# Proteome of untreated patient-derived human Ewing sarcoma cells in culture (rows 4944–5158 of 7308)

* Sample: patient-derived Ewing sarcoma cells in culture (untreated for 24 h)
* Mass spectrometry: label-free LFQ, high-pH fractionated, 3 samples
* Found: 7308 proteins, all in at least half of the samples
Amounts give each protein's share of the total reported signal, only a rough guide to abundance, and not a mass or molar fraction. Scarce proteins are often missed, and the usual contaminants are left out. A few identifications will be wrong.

* GGT7 – Glutathione hydrolase 7	7.6 ppm
* RAB5A – Ras-related protein Rab-5A	7.6 ppm
* NDUFAF1 – Complex I intermediate-associated protein 30, mitochondrial	7.6 ppm
* CHM – Rab proteins geranylgeranyltransferase component A 1	7.6 ppm
* SEC61G – Protein transport protein Sec61 subunit gamma	7.6 ppm
* GAB1 – GRB2-associated-binding protein 1	7.6 ppm
* ACKR3 – Atypical chemokine receptor 3	7.6 ppm
* C5orf22 – UPF0489 protein C5orf22	7.6 ppm
* ARHGEF11 – Rho guanine nucleotide exchange factor 11	7.6 ppm
* ABHD14A-ACY1 – Aminoacylase-1	7.5 ppm
* RFX1 – MHC class II regulatory factor RFX1	7.5 ppm
* CASTOR2 – Cytosolic arginine sensor for mTORC1 subunit 2	7.5 ppm
* CSRP2 – Cysteine and glycine-rich protein 2	7.5 ppm
* MAP4K5 – Mitogen-activated protein kinase kinase kinase kinase 5	7.5 ppm
* CLEC2B – C-type lectin domain family 2 member B	7.5 ppm
* ABCB7 – Iron-sulfur clusters transporter ABCB7, mitochondrial	7.5 ppm
* SIK3 – Serine/threonine-protein kinase SIK3	7.5 ppm
* C1orf50 – Uncharacterized protein C1orf50	7.5 ppm
* GLB1 – Beta-galactosidase	7.5 ppm
* GPR21 – Probable G-protein coupled receptor 21	7.5 ppm
* NFATC3 – Nuclear factor of activated T-cells, cytoplasmic 3	7.5 ppm
* TEAD1/TEAD3 – Transcriptional enhancer factor TEF-1	7.5 ppm
* SENP8 – Sentrin-specific protease 8	7.5 ppm
* TBC1D14/TBC1D12 – TBC1 domain family member 14	7.5 ppm
* QRSL1 – Glutamyl-tRNA(Gln) amidotransferase subunit A, mitochondrial	7.5 ppm
* CBX4 – E3 SUMO-protein ligase CBX4	7.5 ppm
* OSCP1 – Protein OSCP1	7.4 ppm
* MSMO1 – Methylsterol monooxygenase 1	7.4 ppm
* MKRN2 – E3 ubiquitin-protein ligase makorin-2	7.4 ppm
* ABI2 – Abl interactor 2	7.4 ppm
* MECP2 – Methyl-CpG-binding protein 2	7.4 ppm
* UCKL1 – Uridine-cytidine kinase-like 1	7.4 ppm
* SYT4 – Synaptotagmin-4	7.4 ppm
* TMEM9B – Transmembrane protein 9B	7.4 ppm
* WDR55 – WD repeat-containing protein 55	7.4 ppm
* BCL11B – B-cell lymphoma/leukemia 11B	7.4 ppm
* ATXN7L3B – Ataxin-7-like protein 3B	7.4 ppm
* TBC1D5 – TBC1 domain family member 5	7.4 ppm
* DAD1 – Dolichyl-diphosphooligosaccharide--protein glycosyltransferase subunit DAD1	7.4 ppm
* STARD7 – StAR-related lipid transfer protein 7, mitochondrial	7.4 ppm
* SLC15A2 – Solute carrier family 15 member 2	7.4 ppm
* PCCB – Propionyl-CoA carboxylase beta chain, mitochondrial	7.4 ppm
* MPHOSPH6 – M-phase phosphoprotein 6	7.4 ppm
* PRKRIP1 – PRKR-interacting protein 1	7.4 ppm
* NDNF – Protein NDNF	7.4 ppm
* TYW3 – tRNA wybutosine-synthesizing protein 3 homolog	7.3 ppm
* SRBD1 – S1 RNA-binding domain-containing protein 1	7.3 ppm
* DERPC – Decreased expression in renal and prostate cancer protein	7.3 ppm
* TMEM41B – Transmembrane protein 41B	7.3 ppm
* ORC5 – Origin recognition complex subunit 5	7.3 ppm
* GEMIN2 – Gem-associated protein 2	7.3 ppm
* ZFYVE21 – Zinc finger FYVE domain-containing protein 21	7.3 ppm
* AMBRA1 – Activating molecule in BECN1-regulated autophagy protein 1	7.3 ppm
* CEP41 – Centrosomal protein of 41 kDa	7.3 ppm
* FBXW11 – F-box/WD repeat-containing protein 11	7.3 ppm
* FAM76B – Protein FAM76B	7.3 ppm
* UBE2R2 – Ubiquitin-conjugating enzyme E2 R2	7.3 ppm
* MFSD8 – Major facilitator superfamily domain containing 8	7.3 ppm
* NCKIPSD – NCK-interacting protein with SH3 domain	7.3 ppm
* HCFC2 – Host cell factor 2	7.3 ppm
* FOXRED2 – FAD-dependent oxidoreductase domain-containing protein 2	7.3 ppm
* CPSF4 – Cleavage and polyadenylation specificity factor subunit 4	7.3 ppm
* APTX – Aprataxin	7.3 ppm
* USP28 – Ubiquitin carboxyl-terminal hydrolase 28	7.3 ppm
* IFIT5 – Interferon-induced protein with tetratricopeptide repeats 5	7.3 ppm
* OCC1 – Overexpressed in colon carcinoma 1 protein	7.3 ppm
* TBCEL – Tubulin-specific chaperone cofactor E-like protein	7.2 ppm
* MPG – DNA-3-methyladenine glycosylase	7.2 ppm
* GOLT1B – Vesicle transport protein GOT1B	7.2 ppm
* KIF21A – Kinesin-like protein KIF21A	7.2 ppm
* SLC35A1 – CMP-sialic acid transporter	7.2 ppm
* WIPF2 – WAS/WASL-interacting protein family member 2	7.2 ppm
* GTPBP10 – GTP-binding protein 10	7.2 ppm
* ZNF532 – Zinc finger protein 532	7.2 ppm
* SLC1A1 – Excitatory amino acid transporter 3	7.2 ppm
* TEX2 – Testis-expressed protein 2	7.2 ppm
* TRIAP1 – TP53-regulated inhibitor of apoptosis 1	7.2 ppm
* ZNF654 – Zinc finger protein 654	7.2 ppm
* MEF2C – Myocyte-specific enhancer factor 2C	7.2 ppm
* SLC43A3 – Equilibrative nucleobase transporter 1	7.2 ppm
* ZFYVE1 – Zinc finger FYVE domain-containing protein 1	7.2 ppm
* ADCY6 – Adenylate cyclase type 6	7.2 ppm
* PTGFRN – Prostaglandin F2 receptor negative regulator	7.2 ppm
* ALKBH5 – RNA demethylase ALKBH5	7.1 ppm
* BRAF – Serine/threonine-protein kinase B-raf	7.1 ppm
* RGN – Regucalcin	7.1 ppm
* N4BP1 – NEDD4-binding protein 1	7.1 ppm
* HAUS3 – HAUS augmin-like complex subunit 3	7.1 ppm
* RREB1 – Ras-responsive element-binding protein 1	7.1 ppm
* ASCC1 – Activating signal cointegrator 1 complex subunit 1	7.1 ppm
* EFR3A – Protein EFR3 homolog A	7.1 ppm
* STX16 – Syntaxin-16	7.1 ppm
* BLOC1S3 – Biogenesis of lysosome-related organelles complex 1 subunit 3	7.1 ppm
* SLC30A5 – Proton-coupled zinc antiporter SLC30A5	7.1 ppm
* TRUB1 – Pseudouridylate synthase TRUB1	7.1 ppm
* DCN – Decorin	7.1 ppm
* ABI3 – ABI gene family member 3	7.1 ppm
* TIMM23/TIMM23B – Mitochondrial import inner membrane translocase subunit Tim23	7.1 ppm
* MIS12 – Protein MIS12 homolog	7.1 ppm
* DYNLL2 – Dynein light chain 2, cytoplasmic	7.1 ppm
* RAD51C – DNA repair protein RAD51 homolog 3	7.1 ppm
* COX7A2L – Cytochrome c oxidase subunit 7A2-like, mitochondrial	7.1 ppm
* KNOP1 – Lysine-rich nucleolar protein 1	7.1 ppm
* COCH – Cochlin	7.1 ppm
* ERG28 – Ergosterol biosynthetic protein 28 homolog	7.1 ppm
* UEVLD – Ubiquitin-conjugating enzyme E2 variant 3	7.1 ppm
* MYO9A – Unconventional myosin-IXa	7.1 ppm
* TEX264 – Testis-expressed protein 264	7 ppm
* AGPAT3 – 1-acyl-sn-glycerol-3-phosphate acyltransferase gamma	7 ppm
* INCENP – Inner centromere protein	7 ppm
* L1CAM – Neural cell adhesion molecule L1	7 ppm
* IKZF2 – Zinc finger protein Helios	7 ppm
* MT-ND1 – NADH-ubiquinone oxidoreductase chain 1	7 ppm
* EXOC6 – Exocyst complex component 6	7 ppm
* MICALL1 – MICAL-like protein 1	7 ppm
* RNF14 – E3 ubiquitin-protein ligase RNF14	7 ppm
* SGO2 – Shugoshin 2	7 ppm
* KDM4A – Lysine-specific demethylase 4A	7 ppm
* NEDD4L – E3 ubiquitin-protein ligase NEDD4-like	7 ppm
* KIRREL1 – Kin of IRRE-like protein 1	7 ppm
* SAPCD2 – Suppressor APC domain-containing protein 2	7 ppm
* TANC1 – Protein TANC1	7 ppm
* FBXO7 – F-box only protein 7	7 ppm
* PVALB – Parvalbumin alpha	7 ppm
* LRIF1 – Ligand-dependent nuclear receptor-interacting factor 1	7 ppm
* TMEM214 – Transmembrane protein 214	7 ppm
* SLC39A10 – Zinc transporter ZIP10	7 ppm
* MAP2K3 – Dual specificity mitogen-activated protein kinase kinase 3	6.9 ppm
* MAST2 – Microtubule-associated serine/threonine-protein kinase 2	6.9 ppm
* LRRC14 – Leucine-rich repeat-containing protein 14	6.9 ppm
* CLSTN1 – Calsyntenin-1	6.9 ppm
* NOPCHAP1 – NOP protein chaperone 1	6.9 ppm
* TCEAL4 – Transcription elongation factor A protein-like 4	6.9 ppm
* PDE3A – cGMP-inhibited 3',5'-cyclic phosphodiesterase 3A	6.9 ppm
* TMEM14C – Transmembrane protein 14C	6.9 ppm
* RBCK1 – RanBP-type and C3HC4-type zinc finger-containing protein 1	6.9 ppm
* DTWD2 – tRNA-uridine aminocarboxypropyltransferase 2	6.9 ppm
* MRPL30 – Large ribosomal subunit protein uL30m	6.9 ppm
* LENG8 – Leukocyte receptor cluster member 8	6.9 ppm
* TBP/TBPL2 – TATA-box-binding protein	6.9 ppm
* MAN1A2 – Mannosyl-oligosaccharide 1,2-alpha-mannosidase IB	6.9 ppm
* NSD3 – Histone-lysine N-methyltransferase NSD3	6.9 ppm
* C1orf226 – Uncharacterized protein C1orf226	6.9 ppm
* CCP110 – Centriolar coiled-coil protein of 110 kDa	6.9 ppm
* MED25 – Mediator of RNA polymerase II transcription subunit 25	6.8 ppm
* MRPL34 – Large ribosomal subunit protein bL34m	6.8 ppm
* CASP4 – Caspase-4	6.8 ppm
* LAGE3 – EKC/KEOPS complex subunit LAGE3	6.8 ppm
* DGKA – Diacylglycerol kinase alpha	6.8 ppm
* IGFBP2 – Insulin-like growth factor-binding protein 2	6.8 ppm
* ATG13 – Autophagy-related protein 13	6.8 ppm
* OPA3 – Optic atrophy 3 protein	6.8 ppm
* TAMM41 – Phosphatidate cytidylyltransferase, mitochondrial	6.8 ppm
* PTPMT1 – Phosphatidylglycerophosphatase and protein-tyrosine phosphatase 1	6.8 ppm
* CRADD – Death domain-containing protein CRADD	6.8 ppm
* DDHD2 – Triacylglycerol hydrolase DDHD2	6.8 ppm
* KLHL22 – Kelch-like protein 22	6.8 ppm
* SHMT1 – Serine hydroxymethyltransferase, cytosolic	6.8 ppm
* ERCC4 – DNA repair endonuclease XPF	6.8 ppm
* RSPRY1 – RING finger and SPRY domain-containing protein 1	6.8 ppm
* MED29 – Mediator of RNA polymerase II transcription subunit 29	6.8 ppm
* CHRAC1 – Chromatin accessibility complex protein 1	6.8 ppm
* GINS2 – DNA replication complex GINS protein PSF2	6.8 ppm
* ESPL1 – Separin	6.8 ppm
* TGS1 – Trimethylguanosine synthase	6.7 ppm
* SOS1 – Son of sevenless homolog 1	6.7 ppm
* WDR59 – GATOR2 complex protein WDR59	6.7 ppm
* BCHE – Cholinesterase	6.7 ppm
* ZKSCAN1 – Zinc finger protein with KRAB and SCAN domains 1	6.7 ppm
* COMMD2 – COMM domain-containing protein 2	6.7 ppm
* SIDT2 – SID1 transmembrane family member 2	6.7 ppm
* MAN2B2 – Epididymis-specific alpha-mannosidase	6.7 ppm
* MAGT1 – Dolichyl-diphosphooligosaccharide--protein glycosyltransferase subunit MAGT1	6.7 ppm
* TERF2 – Telomeric repeat-binding factor 2	6.7 ppm
* COL25A1 – Collagen alpha-1(XXV) chain	6.7 ppm
* C2CD2L – Phospholipid transfer protein C2CD2L	6.7 ppm
* SHFL – Shiftless antiviral inhibitor of ribosomal frameshifting protein	6.7 ppm
* DHDDS – Dehydrodolichyl diphosphate synthase complex subunit DHDDS	6.7 ppm
* AP5Z1 – AP-5 complex subunit zeta-1	6.7 ppm
* GAN – Gigaxonin	6.7 ppm
* RNF41 – E3 ubiquitin-protein ligase NRDP1	6.7 ppm
* CTNNA2 – Catenin alpha-2	6.7 ppm
* PEX3 – Peroxisomal biogenesis factor 3	6.7 ppm
* TECPR2 – Tectonin beta-propeller repeat-containing protein 2	6.7 ppm
* ADGRL1 – Adhesion G protein-coupled receptor L1	6.7 ppm
* CKAP2 – Cytoskeleton-associated protein 2	6.7 ppm
* LRCH3 – DISP complex protein LRCH3	6.7 ppm
* SIN3B – Paired amphipathic helix protein Sin3b	6.7 ppm
* DUS1L – tRNA-dihydrouridine(16/17) synthase [NAD(P)(+)]-like	6.7 ppm
* ARNT – Aryl hydrocarbon receptor nuclear translocator	6.6 ppm
* OSGEPL1 – tRNA N6-adenosine threonylcarbamoyltransferase, mitochondrial	6.6 ppm
* CEP76 – Centrosomal protein of 76 kDa	6.6 ppm
* SH3GL2 – Endophilin-A1	6.6 ppm
* TBC1D10A – TBC1 domain family member 10A	6.6 ppm
* ZWINT – Outer kinetochore KNL1 complex subunit ZWINT	6.6 ppm
* METTL16 – RNA N(6)-adenosine-methyltransferase METTL16	6.6 ppm
* VAV3 – Guanine nucleotide exchange factor VAV3	6.6 ppm
* TAF10 – Transcription initiation factor TFIID subunit 10	6.6 ppm
* MAP3K2 – Mitogen-activated protein kinase kinase kinase 2	6.6 ppm
* TAPBPL – Tapasin-related protein	6.6 ppm
* POLR3C – DNA-directed RNA polymerase III subunit RPC3	6.6 ppm
* SPDL1 – Protein Spindly	6.6 ppm
* MND1 – Meiotic nuclear division protein 1 homolog	6.6 ppm
* PRXL2B – Prostamide/prostaglandin F synthase	6.6 ppm
* DAPK1 – Death-associated protein kinase 1	6.6 ppm
* CEP78 – Centrosomal protein of 78 kDa	6.6 ppm
* N4BP2 – NEDD4-binding protein 2	6.6 ppm
* DAB1 – Disabled homolog 1	6.6 ppm
* VPS37C – Vacuolar protein sorting-associated protein 37C	6.6 ppm
* MOCS3 – Adenylyltransferase and sulfurtransferase MOCS3	6.5 ppm
* SLC6A9 – Sodium- and chloride-dependent glycine transporter 1	6.5 ppm
* DERL1 – Derlin-1	6.5 ppm
* MYO19 – Unconventional myosin-XIX	6.5 ppm
* SENP1 – Sentrin-specific protease 1	6.5 ppm
* TRMT2A – tRNA (uracil-5-)-methyltransferase homolog A	6.5 ppm